**OTUD1, OTU domain-containing protein 1 in Homo sapiens [Q5VV17]**

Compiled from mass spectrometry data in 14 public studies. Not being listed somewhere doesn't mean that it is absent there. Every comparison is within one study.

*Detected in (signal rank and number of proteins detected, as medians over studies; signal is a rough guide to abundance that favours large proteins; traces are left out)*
• iPSC-derived macrophages: #3500 of 5300 (1 study)
• HFFF-TERT fibroblasts (Homo sapiens with Human betaherpesvirus 5): #5300 of 7800 (1 study)

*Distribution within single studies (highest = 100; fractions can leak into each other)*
• HCC1937 cells 100, HCC70 cells 74, MCF7 cells 65, LCC2 cells 59, down to HCC1569 cells 52
• BT-20 cells 100, HCC1419 cells 74, SUM149PT cells 73, HCC1143 cells 72, down to MDA-MB-157 cells 43
• HCC1937 cells 100, HCC2157 cells 67, MDA-MB-453 cells 64, SUM185PE cells 62, down to BT-549 cells 50
• COG-LL-355h cells 100, Kasumi-2 cells 89, MHH-CALL-2 cells 88, KOPN-8 cells 74, down to MOLT-3 cells 23

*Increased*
• Sendai virus (4 h) vs uninfected [human fibroblast cells]: 3-fold (n=2)
• Sendai virus (6 h) vs uninfected [human fibroblast cells]: 8.2-fold (n=2)
• Sendai virus (8 h) vs uninfected [human fibroblast cells]: 8.5-fold (n=2)
• MG132 vs DMSO in complete medium [human HEK293T cells]: 3.9-fold (n=4)
• MG132 vs DMSO in cysteine-free medium [human HEK293T cells]: 5.9-fold (n=4)
• LPS (24 h) vs unstimulated [human iPSC-derived macrophages (KOLF2 line) differentiated in culture]: 1.9-fold (n=3)
• day 3 vs day 0 of neuronal induction, 2D culture [human ReNcell neural stem cells differentiated into neurons]: 2.3-fold (n=2)
• day 8 vs day 0 of neuronal induction, 2D culture [human ReNcell neural stem cells differentiated into neurons]: 2.2-fold (n=2)
• day 3 vs day 0 of neuronal induction, 3D culture [human ReNcell neural stem cells differentiated into neurons]: 1.9-fold (n=2)
• day 8 vs day 0 of neuronal induction, 3D culture [human ReNcell neural stem cells differentiated into neurons]: 2.4-fold (n=2)
• day 18 vs day 0 of neuronal induction, 3D culture [human ReNcell neural stem cells differentiated into neurons]: 1.8-fold (n=2)
• 10 µM TCBPA vs DMSO (8 days) [in vitro differentiated human SGBS adipocytes]: 1.8-fold (n=4)

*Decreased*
• SARS-CoV infection vs mock, both vehicle-treated [primary normal human bronchial epithelial cells (NHBE) grown in culture]: quantified only in mock vehicle (n=6)
• SARS-CoV-2 infection vs mock, both vehicle-treated [primary normal human bronchial epithelial cells (NHBE) grown in culture]: quantified only in mock vehicle (n=6)
• erdafitinib-resistant vs parental [human JMSU1 bladder cancer cells]: 2.1-fold (n=3)

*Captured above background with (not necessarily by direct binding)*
• HA-Ub-PA probe pull-down vs no-probe control [anti-HA pull-downs from human SH-SY5Y neuroblastoma cell lysates]: quantified only in probe, DMSO (n=2)

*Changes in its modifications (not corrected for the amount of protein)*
• S216 phosphorylation (Q5VV17): 10% serum (10 min) vs untreated [human DLD-1 cells]: 15-fold higher (n=4)